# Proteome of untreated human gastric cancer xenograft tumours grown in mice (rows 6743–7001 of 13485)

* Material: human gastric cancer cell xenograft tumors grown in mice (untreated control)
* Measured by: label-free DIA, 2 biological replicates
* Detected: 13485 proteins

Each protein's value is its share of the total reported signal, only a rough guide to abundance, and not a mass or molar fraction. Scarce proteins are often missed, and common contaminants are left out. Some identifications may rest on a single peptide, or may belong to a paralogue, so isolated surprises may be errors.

* Inositol polyphosphate 5-phosphatase K (Inpp5k) [Q8C5L6] from Mus musculus: 12 ppm
* Zinc finger CCCH domain-containing protein 7A (ZC3H7A) [Q8IWR0] from Homo sapiens: 12 ppm
* Receptor-type tyrosine-protein phosphatase eta (Ptprj) [Q64455] from Mus musculus: 12 ppm
* UV excision repair protein RAD23 homolog A (Rad23a) [P54726] from Mus musculus: 12 ppm
* N-lysine methyltransferase SMYD2 (SMYD2) [Q9NRG4] from Homo sapiens: 11 ppm
* Erlin-2 (Erlin2) [Q8BFZ9] from Mus musculus: 11 ppm
* Protein arginine N-methyltransferase 9 (PRMT9) [Q6P2P2] from Homo sapiens: 11 ppm
* Oxygen-regulated protein 1 (RP1) [P56715] from Homo sapiens: 11 ppm
* Chondroitin sulfate glucuronyltransferase (CHPF2) [Q9P2E5] from Homo sapiens: 11 ppm
* Protein phosphatase Slingshot homolog 3 (SSH3) [Q8TE77] from Homo sapiens: 11 ppm
* Protein-lysine N-methyltransferase SMYD4 (SMYD4) [Q8IYR2] from Homo sapiens: 11 ppm
* Nuclear receptor-interacting protein 3 (NRIP3) [Q9NQ35] from Homo sapiens: 11 ppm
* Apolipoprotein A-II (Apoa2) [P09813] from Mus musculus: 11 ppm
* Pygopus homolog 2 (PYGO2) [Q9BRQ0] from Homo sapiens: 11 ppm
* Autophagy-related protein 101 (ATG101) [Q9BSB4] from Homo sapiens: 11 ppm
* E3 ubiquitin-protein ligase RNF14 (RNF14) [Q9UBS8] from Homo sapiens: 11 ppm
* MICOS complex subunit MIC10 (MICOS10) [Q5TGZ0] from Homo sapiens: 11 ppm
* cAMP-dependent protein kinase catalytic subunit alpha (Prkaca) [P05132] from Mus musculus: 11 ppm
* TBC1 domain family member 10A (TBC1D10A) [Q9BXI6] from Homo sapiens: 11 ppm
* Cyclin-dependent kinase 4 inhibitor C (CDKN2C) [P42773] from Homo sapiens: 11 ppm
* Na(+)/H(+) exchange regulatory cofactor NHE-RF1 (NHERF1) [O14745] from Homo sapiens: 11 ppm
* Serine/threonine/tyrosine-interacting protein (STYX) [Q8WUJ0] from Homo sapiens: 11 ppm
* Vacuolar protein sorting-associated protein 8 homolog (Vps8) [Q0P5W1] from Mus musculus: 11 ppm
* Mitochondrial import receptor subunit TOM34 (Tomm34) [Q9CYG7] from Mus musculus: 11 ppm
* Protein SET (SET) [Q01105] from Homo sapiens: 11 ppm
* A disintegrin and metalloproteinase with thrombospondin motifs 16 (Adamts16) [Q69Z28] from Mus musculus: 11 ppm
* Integral membrane protein 2B (Itm2b) [O89051] from Mus musculus: 11 ppm
* Iron-sulfur cluster transfer protein NUBPL (NUBPL) [Q8TB37] from Homo sapiens: 11 ppm
* Complement decay-accelerating factor (CD55) [P08174] from Homo sapiens: 11 ppm
* C2 domain-containing protein 5 (C2CD5) [Q86YS7] from Homo sapiens: 11 ppm
* CDGSH iron-sulfur domain-containing protein 2 (Cisd2) [Q9CQB5] from Mus musculus: 11 ppm
* DDB1- and CUL4-associated factor 11 (DCAF11) [Q8TEB1] from Homo sapiens: 11 ppm
* G patch domain-containing protein 11 (GPATCH11) [Q8N954] from Homo sapiens: 11 ppm
* Programmed cell death protein 2 (PDCD2) [Q16342] from Homo sapiens: 11 ppm
* N(6)-adenosine-methyltransferase non-catalytic subunit METTL14 (METTL14) [Q9HCE5] from Homo sapiens: 11 ppm
* Protein SPT2 homolog (SPTY2D1) [Q68D10] from Homo sapiens: 11 ppm
* Oxysterol-binding protein-related protein 2 (OSBPL2) [Q9H1P3] from Homo sapiens: 11 ppm
* Non-structural maintenance of chromosomes element 4 homolog A (NSMCE4A) [Q9NXX6] from Homo sapiens: 11 ppm
* Dol-P-Man:Man(7)GlcNAc(2)-PP-Dol alpha-1,6-mannosyltransferase (ALG12) [Q9BV10] from Homo sapiens: 11 ppm
* CKLF-like MARVEL transmembrane domain-containing protein 3 (CMTM3) [Q96MX0] from Homo sapiens: 11 ppm
* Creatine kinase S-type, mitochondrial (Ckmt2) [Q6P8J7] from Mus musculus: 11 ppm
* FACT complex subunit SPT16 (Supt16h) [Q920B9] from Mus musculus: 11 ppm
* GSK3B-interacting protein (GSKIP) [Q9P0R6] from Homo sapiens: 11 ppm
* SAM and SH3 domain-containing protein 3 (Sash3) [Q8K352] from Mus musculus: 11 ppm
* N-acetylglucosamine-1-phosphodiester alpha-N-acetylglucosaminidase (Nagpa) [Q8BJ48] from Mus musculus: 11 ppm
* Phosphatidylinositol 4,5-bisphosphate 3-kinase catalytic subunit beta isoform (PIK3CB) [P42338] from Homo sapiens: 11 ppm
* Glutamate--cysteine ligase catalytic subunit (Gclc) [P97494] from Mus musculus: 11 ppm
* N(4)-(beta-N-acetylglucosaminyl)-L-asparaginase (AGA) [P20933] from Homo sapiens: 11 ppm
* Inositol-3-phosphate synthase 1 (Isyna1) [Q9JHU9] from Mus musculus: 11 ppm
* Lactadherin (MFGE8) [Q08431] from Homo sapiens: 11 ppm
* Tyrosine-protein kinase Lyn (LYN) [P07948] from Homo sapiens: 11 ppm
* Paladin (Pald1) [P70261] from Mus musculus: 11 ppm
* Amine oxidase [copper-containing] 3 (Aoc3) [O70423] from Mus musculus: 11 ppm
* Alpha-ketoglutarate-dependent dioxygenase alkB homolog 3 (ALKBH3) [Q96Q83] from Homo sapiens: 11 ppm
* Large ribosomal subunit protein eL28 (Rpl28) [P41105] from Mus musculus: 11 ppm
* TBC1 domain family member 4 (TBC1D4) [O60343] from Homo sapiens: 11 ppm
* Solute carrier family 12 member 7 (Slc12a7) [Q9WVL3] from Mus musculus: 11 ppm
* UDP-N-acetylglucosamine--dolichyl-phosphate N-acetylglucosaminephosphotransferase (DPAGT1) [Q9H3H5] from Homo sapiens: 11 ppm
* GPALPP motifs-containing protein 1 (GPALPP1) [Q8IXQ4] from Homo sapiens: 11 ppm
* Mitochondrial inner membrane m-AAA protease component paraplegin (SPG7) [Q9UQ90] from Homo sapiens: 11 ppm
* Bromo adjacent homology domain-containing 1 protein (BAHD1) [Q8TBE0] from Homo sapiens: 11 ppm
* Urokinase plasminogen activator surface receptor (PLAUR) [Q03405] from Homo sapiens: 11 ppm
* Malectin (Mlec) [Q6ZQI3] from Mus musculus: 11 ppm
* 2,4-dienoyl-CoA reductase [(3E)-enoyl-CoA-producing], mitochondrial (Decr1) [Q9CQ62] from Mus musculus: 11 ppm
* Rho GTPase-activating protein 17 (Arhgap17) [Q3UIA2] from Mus musculus: 11 ppm
* Chromobox protein homolog 8 (Cbx8) [Q9QXV1] from Mus musculus: 11 ppm
* Selenocysteine insertion sequence-binding protein 2-like (SECISBP2L) [Q93073] from Homo sapiens: 11 ppm
* Agrin (AGRN) [O00468] from Homo sapiens: 11 ppm
* TBC1 domain family member 1 (TBC1D1) [Q86TI0] from Homo sapiens: 11 ppm
* Alpha-1-acid glycoprotein 2 (Orm2) [P07361] from Mus musculus: 11 ppm
* Serum response factor-binding protein 1 (SRFBP1) [Q8NEF9] from Homo sapiens: 11 ppm
* E3 ubiquitin-protein ligase TRIM41 (TRIM41) [Q8WV44] from Homo sapiens: 11 ppm
* Zinc-regulated GTPase metalloprotein activator 1A (ZNG1A) [Q9BRT8] from Homo sapiens: 11 ppm
* CDKN2A-interacting protein (Cdkn2aip) [Q8BI72] from Mus musculus: 11 ppm
* Homer protein homolog 2 (HOMER2) [Q9NSB8] from Homo sapiens: 11 ppm
* Transforming growth factor beta-1 proprotein (TGFB1) [P01137] from Homo sapiens: 11 ppm
* UPF0690 protein C1orf52 (C1orf52) [Q8N6N3] from Homo sapiens: 11 ppm
* Sorting nexin-13 (SNX13) [Q9Y5W8] from Homo sapiens: 11 ppm
* Mitochondrial ornithine transporter 1 (SLC25A15) [Q9Y619] from Homo sapiens: 11 ppm
* 2-(3-amino-3-carboxypropyl)histidine synthase subunit 2 (DPH2) [Q9BQC3] from Homo sapiens: 11 ppm
* DnaJ homolog subfamily C member 17 (DNAJC17) [Q9NVM6] from Homo sapiens: 11 ppm
* Centrosomal protein of 112 kDa (CEP112) [Q8N8E3] from Homo sapiens: 11 ppm
* FERM domain-containing protein 5 (FRMD5) [Q7Z6J6] from Homo sapiens: 11 ppm
* Pleckstrin homology domain-containing family G member 3 (PLEKHG3) [A1L390] from Homo sapiens: 11 ppm
* Toll-like receptor 2 (TLR2) [O60603] from Homo sapiens: 11 ppm
* Dihydropteridine reductase (Qdpr) [Q8BVI4] from Mus musculus: 11 ppm
* Ankyrin repeat domain-containing protein 35 (ANKRD35) [Q8N283] from Homo sapiens: 11 ppm
* Transcription initiation factor TFIID subunit 4 (TAF4) [O00268] from Homo sapiens: 11 ppm
* Cell division cycle protein 27 homolog (CDC27) [P30260] from Homo sapiens: 11 ppm
* Beta-1,4-glucuronyltransferase 1 (B4GAT1) [O43505] from Homo sapiens: 11 ppm
* Chromodomain-helicase-DNA-binding protein 4 (Chd4) [Q6PDQ2] from Mus musculus: 11 ppm
* DNA-directed RNA polymerase III subunit RPC4 (POLR3D) [P05423] from Homo sapiens: 11 ppm
* Single-stranded DNA-binding protein, mitochondrial (Ssbp1) [Q9CYR0] from Mus musculus: 11 ppm
* Elongin-B (ELOB) [Q15370] from Homo sapiens: 11 ppm
* Latent-transforming growth factor beta-binding protein 1 (LTBP1) [Q14766] from Homo sapiens: 11 ppm
* Vesicle-associated membrane protein-associated protein B (Vapb) [Q9QY76] from Mus musculus: 11 ppm
* 1-phosphatidylinositol 4,5-bisphosphate phosphodiesterase eta-1 (PLCH1) [Q4KWH8] from Homo sapiens: 11 ppm
* Fanconi anemia group J protein (BRIP1) [Q9BX63] from Homo sapiens: 11 ppm
* WD repeat-containing protein 76 (WDR76) [Q9H967] from Homo sapiens: 11 ppm
* Centromere protein S (CENPS) [Q8N2Z9] from Homo sapiens: 11 ppm
* NF-kappa-B inhibitor alpha (NFKBIA) [P25963] from Homo sapiens: 11 ppm
* Putative RNA polymerase II subunit B1 CTD phosphatase RPAP2 (RPAP2) [Q8IXW5] from Homo sapiens: 11 ppm
* Sorting nexin-9 (Snx9) [Q91VH2] from Mus musculus: 11 ppm
* Vesicle transport protein SFT2C (SFT2D3) [Q587I9] from Homo sapiens: 11 ppm
* Medium-chain specific acyl-CoA dehydrogenase, mitochondrial (Acadm) [P45952] from Mus musculus: 11 ppm
* Endoribonuclease YbeY (YBEY) [P58557] from Homo sapiens: 11 ppm
* MYND-type zinc finger-containing chromatin reader ZMYND8 (ZMYND8) [Q9ULU4] from Homo sapiens: 11 ppm
* Isovaleryl-CoA dehydrogenase, mitochondrial (Ivd) [Q9JHI5] from Mus musculus: 11 ppm
* ATP-binding cassette sub-family D member 2 (Abcd2) [Q61285] from Mus musculus: 11 ppm
* TBC1 domain family member 20 (TBC1D20) [Q96BZ9] from Homo sapiens: 11 ppm
* Nucleosome assembly protein 1-like 5 (NAP1L5) [Q96NT1] from Homo sapiens: 11 ppm
* Protein EFR3 homolog B (EFR3B) [Q9Y2G0] from Homo sapiens: 11 ppm
* Perilipin-2 (Plin2) [P43883] from Mus musculus: 11 ppm
* Transcription factor ETV6 (ETV6) [P41212] from Homo sapiens: 11 ppm
* Tyrosine-protein kinase Tec (TEC) [P42680] from Homo sapiens: 11 ppm
* Arf-GAP with coiled-coil, ANK repeat and PH domain-containing protein 1 (Acap1) [Q8K2H4] from Mus musculus: 11 ppm
* Very-long-chain (3R)-3-hydroxyacyl-CoA dehydratase 2 (HACD2) [Q6Y1H2] from Homo sapiens: 11 ppm
* Katanin p80 WD40 repeat-containing subunit B1 (KATNB1) [Q9BVA0] from Homo sapiens: 11 ppm
* Interferon-induced 35 kDa protein homolog (Ifi35) [Q9D8C4] from Mus musculus: 11 ppm
* Probable splicing factor YJU2B (YJU2B) [P13994] from Homo sapiens: 11 ppm
* Amine oxidase [flavin-containing] B (Maob) [Q8BW75] from Mus musculus: 11 ppm
* Fatty acid-binding protein, heart (Fabp3) [P11404] from Mus musculus: 11 ppm
* Box C/D snoRNA protein 1 (Znhit6) [Q3UFB2] from Mus musculus: 11 ppm
* ATP-dependent RNA helicase DDX55 (DDX55) [Q8NHQ9] from Homo sapiens: 11 ppm
* WASH complex subunit 2C (WASHC2C) [Q9Y4E1] from Homo sapiens: 11 ppm
* GEM-interacting protein (GMIP) [Q9P107] from Homo sapiens: 11 ppm
* WD repeat-containing protein 55 (WDR55) [Q9H6Y2] from Homo sapiens: 11 ppm
* Histone-lysine N-methyltransferase, H3 lysine-36 specific (NSD1) [Q96L73] from Homo sapiens: 11 ppm
* NGFI-A-binding protein 2 (NAB2) [Q15742] from Homo sapiens: 11 ppm
* Leucine-rich repeat flightless-interacting protein 1 (Lrrfip1) [Q3UZ39] from Mus musculus: 11 ppm
* Coagulation factor IX (F9) [P16294] from Mus musculus: 11 ppm
* DNA ligase 4 (LIG4) [P49917] from Homo sapiens: 11 ppm
* ADP-ribosylation factor GTPase-activating protein 2 (Arfgap2) [Q99K28] from Mus musculus: 11 ppm
* Mediator of RNA polymerase II transcription subunit 27 (MED27) [Q6P2C8] from Homo sapiens: 11 ppm
* C-Maf-inducing protein (CMIP) [Q8IY22] from Homo sapiens: 11 ppm
* Probable ATP-dependent RNA helicase DDX49 (DDX49) [Q9Y6V7] from Homo sapiens: 11 ppm
* RNA-binding protein 34 (RBM34) [P42696] from Homo sapiens: 11 ppm
* Targeting protein for Xklp2 (Tpx2) [A2APB8] from Mus musculus: 11 ppm
* ATP-dependent Clp protease proteolytic subunit, mitochondrial (Clpp) [O88696] from Mus musculus: 11 ppm
* Erythroid differentiation-related factor 1 (EDRF1) [Q3B7T1] from Homo sapiens: 11 ppm
* ADP/ATP translocase 1 (SLC25A4) [P12235] from Homo sapiens: 11 ppm
* Ribonuclease P protein subunit p25 (RPP25) [Q9BUL9] from Homo sapiens: 11 ppm
* Ras-specific guanine nucleotide-releasing factor RalGPS2 (RALGPS2) [Q86X27] from Homo sapiens: 11 ppm
* BTB/POZ domain-containing adapter for CUL3-mediated RhoA degradation protein 3 (Kctd10) [Q922M3] from Mus musculus: 11 ppm
* Sorting nexin-5 (SNX5) [Q9Y5X3] from Homo sapiens: 11 ppm
* N-acetylgalactosamine kinase (GALK2) [Q01415] from Homo sapiens: 11 ppm
* Protein APCDD1-like (APCDD1L) [Q8NCL9] from Homo sapiens: 11 ppm
* Syntaxin-6 (Stx6) [Q9JKK1] from Mus musculus: 11 ppm
* Ganglioside GM2 activator (Gm2a) [Q60648] from Mus musculus: 11 ppm
* Protein CLEC16A (CLEC16A) [Q2KHT3] from Homo sapiens: 11 ppm
* Nucleolar MIF4G domain-containing protein 1 (NOM1) [Q5C9Z4] from Homo sapiens: 11 ppm
* Protein odr-4 homolog (Odr4) [Q4PJX1] from Mus musculus: 11 ppm
* Testis-specific Y-encoded-like protein 1 (TSPYL1) [Q9H0U9] from Homo sapiens: 11 ppm
* Solute carrier family 12 member 9 (SLC12A9) [Q9BXP2] from Homo sapiens: 11 ppm
* NAD-dependent protein deacylase sirtuin-5, mitochondrial (SIRT5) [Q9NXA8] from Homo sapiens: 11 ppm
* RNA-binding protein 15 (Rbm15) [Q0VBL3] from Mus musculus: 11 ppm
* Coiled-coil domain-containing protein 85C (CCDC85C) [A6NKD9] from Homo sapiens: 11 ppm
* LIM domain-binding protein 1 (LDB1) [Q86U70] from Homo sapiens: 11 ppm
* NADPH:adrenodoxin oxidoreductase, mitochondrial (Fdxr) [Q61578] from Mus musculus: 11 ppm
* Perilipin-1 (Plin1) [Q8CGN5] from Mus musculus: 11 ppm
* Transcription termination factor 4, mitochondrial (MTERF4) [Q7Z6M4] from Homo sapiens: 11 ppm
* Gametogenetin-binding protein 2 (GGNBP2) [Q9H3C7] from Homo sapiens: 11 ppm
* Integrator complex subunit 2 (INTS2) [Q9H0H0] from Homo sapiens: 11 ppm
* Transmembrane protein 50A (TMEM50A) [O95807] from Homo sapiens: 11 ppm
* Retinol dehydrogenase 13 (RDH13) [Q8NBN7] from Homo sapiens: 11 ppm
* Interferon regulatory factor 5 (Irf5) [P56477] from Mus musculus: 11 ppm
* Extracellular superoxide dismutase [Cu-Zn] (SOD3) [P08294] from Homo sapiens: 11 ppm
* Tubulin beta-1 chain (Tubb1) [A2AQ07] from Mus musculus: 11 ppm
* PHD finger protein 10 (PHF10) [Q8WUB8] from Homo sapiens: 11 ppm
* E3 ubiquitin-protein ligase TRIM33 (TRIM33) [Q9UPN9] from Homo sapiens: 11 ppm
* Prolyl 4-hydroxylase subunit alpha-2 (P4ha2) [Q60716] from Mus musculus: 11 ppm
* Collectin-12 (Colec12) [Q8K4Q8] from Mus musculus: 11 ppm
* Kinesin-like protein KIF20B (KIF20B) [Q96Q89] from Homo sapiens: 11 ppm
* SWI/SNF-related matrix-associated actin-dependent regulator of chromatin subfamily D member 3 (SMARCD3) [Q6STE5] from Homo sapiens: 11 ppm
* SAGA-associated factor 29 (SGF29) [Q96ES7] from Homo sapiens: 11 ppm
* Translation initiation factor eIF2B subunit alpha (Eif2b1) [Q99LC8] from Mus musculus: 11 ppm
* Serine/threonine-protein kinase TBK1 (Tbk1) [Q9WUN2] from Mus musculus: 11 ppm
* WD repeat-containing protein WRAP73 (WRAP73) [Q9P2S5] from Homo sapiens: 11 ppm
* Insulin-like growth factor-binding protein 3 receptor (TMEM219) [Q86XT9] from Homo sapiens: 11 ppm
* Coronin-2B (CORO2B) [Q9UQ03] from Homo sapiens: 11 ppm
* Ubiquitin-like modifier-activating enzyme ATG7 (Atg7) [Q9D906] from Mus musculus: 11 ppm
* Vesicle-associated membrane protein 7 (VAMP7) [P51809] from Homo sapiens: 11 ppm
* SH3 domain-binding protein 5-like (Sh3bp5l) [Q99LH9] from Mus musculus: 11 ppm
* Vesicle transport protein SEC20 (Bnip1) [Q6QD59] from Mus musculus: 11 ppm
* TP53-regulated inhibitor of apoptosis 1 (TRIAP1) [O43715] from Homo sapiens: 11 ppm
* GATOR2 complex protein MIOS (MIOS) [Q9NXC5] from Homo sapiens: 11 ppm
* Dual specificity protein kinase CLK1 (CLK1) [P49759] from Homo sapiens: 11 ppm
* Nucleolar protein 12 (NOL12) [Q9UGY1] from Homo sapiens: 11 ppm
* Inactive phospholipase C-like protein 2 (Plcl2) [Q8K394] from Mus musculus: 11 ppm
* Ryanodine receptor 1 (Ryr1) [E9PZQ0] from Mus musculus: 11 ppm
* Sulfotransferase 1A3 (SULT1A3/SULT1A4) [P0DMM9] from Homo sapiens: 11 ppm
* FAS-associated factor 2 (Faf2) [Q3TDN2] from Mus musculus: 11 ppm
* Exocyst complex component 6 (EXOC6) [Q8TAG9] from Homo sapiens: 11 ppm
* Transcription factor A, mitochondrial (Tfam) [P40630] from Mus musculus: 11 ppm
* BCAS3 microtubule associated cell migration factor (BCAS3) [Q9H6U6] from Homo sapiens: 11 ppm
* Active regulator of SIRT1 (RPS19BP1) [Q86WX3] from Homo sapiens: 11 ppm
* Calcium-binding protein 39-like (CAB39L) [Q9H9S4] from Homo sapiens: 11 ppm
* Sorting nexin-33 (SNX33) [Q8WV41] from Homo sapiens: 11 ppm
* Proteasome subunit alpha type-4 (PSMA4) [P25789] from Homo sapiens: 11 ppm
* Integrin alpha-1 (Itga1) [Q3V3R4] from Mus musculus: 11 ppm
* Ras-associated and pleckstrin homology domains-containing protein 1 (RAPH1) [Q70E73] from Homo sapiens: 11 ppm
* Mitoguardin 1 (MIGA1) [Q8NAN2] from Homo sapiens: 11 ppm
* Phagosome assembly factor 1 (PHAF1) [Q9BSU1] from Homo sapiens: 11 ppm
* Medium-chain acyl-CoA ligase ACSF2, mitochondrial (Acsf2) [Q8VCW8] from Mus musculus: 11 ppm
* Ubiquitin-like-conjugating enzyme ATG3 (Atg3) [Q9CPX6] from Mus musculus: 11 ppm
* Ig heavy chain V region 6.96 (P18528) from Mus musculus: 11 ppm
* Coiled-coil domain-containing protein 102A (CCDC102A) [Q96A19] from Homo sapiens: 11 ppm
* Glycerol kinase 3 (GK3) [Q14409] from Homo sapiens: 11 ppm
* LETM1 domain-containing protein 1 (LETMD1) [Q6P1Q0] from Homo sapiens: 11 ppm
* Alpha-adducin (Add1) [Q9QYC0] from Mus musculus: 11 ppm
* Nucleotide exchange factor SIL1 (SIL1) [Q9H173] from Homo sapiens: 11 ppm
* A-kinase anchor protein 13 (Akap13) [E9Q394] from Mus musculus: 11 ppm
* Cyclic GMP-AMP synthase (CGAS) [Q8N884] from Homo sapiens: 11 ppm
* Phosphatidylinositol transfer protein alpha isoform (Pitpna) [P53810] from Mus musculus: 11 ppm
* 6-pyruvoyl tetrahydrobiopterin synthase (PTS) [Q03393] from Homo sapiens: 11 ppm
* CDK2-associated and cullin domain-containing protein 1 (CACUL1) [Q86Y37] from Homo sapiens: 11 ppm
* Actin-like protein 6A (Actl6a) [Q9Z2N8] from Mus musculus: 11 ppm
* HAUS augmin-like complex subunit 1 (HAUS1) [Q96CS2] from Homo sapiens: 11 ppm
* Acyl-CoA-binding domain-containing protein 6 (ACBD6) [Q9BR61] from Homo sapiens: 11 ppm
* Cyclin-dependent kinase 13 (CDK13) [Q14004] from Homo sapiens: 11 ppm
* Syncoilin (SYNC) [Q9H7C4] from Homo sapiens: 11 ppm
* Protein-tyrosine kinase 2-beta (Ptk2b) [Q9QVP9] from Mus musculus: 11 ppm
* Myelin expression factor 2 (Myef2) [Q8C854] from Mus musculus: 11 ppm
* Zinc transporter 6 (SLC30A6) [Q6NXT4] from Homo sapiens: 11 ppm
* Transmembrane protein 161A (TMEM161A) [Q9NX61] from Homo sapiens: 11 ppm
* 5'-nucleotidase domain-containing protein 2 (NT5DC2) [Q9H857] from Homo sapiens: 11 ppm
* Signal recognition particle receptor subunit beta (Srprb) [P47758] from Mus musculus: 11 ppm
* Uracil phosphoribosyltransferase homolog (Uprt) [B1AVZ0] from Mus musculus: 11 ppm
* NEDD8-activating enzyme E1 regulatory subunit (Nae1) [Q8VBW6] from Mus musculus: 11 ppm
* Prenylcysteine oxidase 1-like (Pcyox1l) [Q8C7K6] from Mus musculus: 11 ppm
* Disco-interacting protein 2 homolog A (DIP2A) [Q14689] from Homo sapiens: 11 ppm
* Protein LYRIC (Mtdh) [Q80WJ7] from Mus musculus: 11 ppm
* Transmembrane anterior posterior transformation protein 1 homolog (TAPT1) [Q6NXT6] from Homo sapiens: 11 ppm
* Vacuolar protein sorting-associated protein 35 (Vps35) [Q9EQH3] from Mus musculus: 11 ppm
* Dual specificity tyrosine-phosphorylation-regulated kinase 1A (DYRK1A) [Q13627] from Homo sapiens: 11 ppm
* Liprin-beta-1 (Ppfibp1) [Q8C8U0] from Mus musculus: 11 ppm
* Metal cation symporter ZIP14 (SLC39A14) [Q15043] from Homo sapiens: 11 ppm
* E3 ubiquitin-protein transferase MAEA (MAEA) [Q7L5Y9] from Homo sapiens: 11 ppm
* Huntingtin (Htt) [P42859] from Mus musculus: 11 ppm
* Lysine-specific demethylase 5A (KDM5A) [P29375] from Homo sapiens: 11 ppm
* Biotin--protein ligase (HLCS) [P50747] from Homo sapiens: 11 ppm
* Transmembrane protein 214 (Tmem214) [Q8BM55] from Mus musculus: 11 ppm
* Desmoplakin (DSP) [P15924] from Homo sapiens: 11 ppm
* NK-tumor recognition protein (NKTR) [P30414] from Homo sapiens: 11 ppm
* Selenide, water dikinase 1 (Sephs1) [Q8BH69] from Mus musculus: 11 ppm
* Telomerase protein component 1 (Tep1) [P97499] from Mus musculus: 11 ppm
* DnaJ homolog subfamily B member 5 (DNAJB5) [O75953] from Homo sapiens: 11 ppm
* 2-oxoisovalerate dehydrogenase subunit beta, mitochondrial (Bckdhb) [Q6P3A8] from Mus musculus: 11 ppm
* Cytosolic acyl coenzyme A thioester hydrolase (Acot7) [Q91V12] from Mus musculus: 11 ppm
* CXADR-like membrane protein (CLMP) [Q9H6B4] from Homo sapiens: 11 ppm
* Vacuolar protein sorting-associated protein 4B (Vps4b) [P46467] from Mus musculus: 11 ppm
* Centromere protein C (CENPC) [Q03188] from Homo sapiens: 11 ppm
* Zinc finger FYVE domain-containing protein 26 (ZFYVE26) [Q68DK2] from Homo sapiens: 11 ppm
* Src kinase-associated phosphoprotein 2 (Skap2) [Q3UND0] from Mus musculus: 11 ppm
* Branched-chain-amino-acid aminotransferase, mitochondrial (Bcat2) [O35855] from Mus musculus: 11 ppm
* PIN2/TERF1-interacting telomerase inhibitor 1 (PINX1) [Q96BK5] from Homo sapiens: 11 ppm
* [Pyruvate dehydrogenase (acetyl-transferring)] kinase isozyme 2, mitochondrial (PDK2) [Q15119] from Homo sapiens: 11 ppm
* Little elongation complex subunit 2 (ICE2) [Q659A1] from Homo sapiens: 11 ppm
* Glyoxylate reductase/hydroxypyruvate reductase (Grhpr) [Q91Z53] from Mus musculus: 11 ppm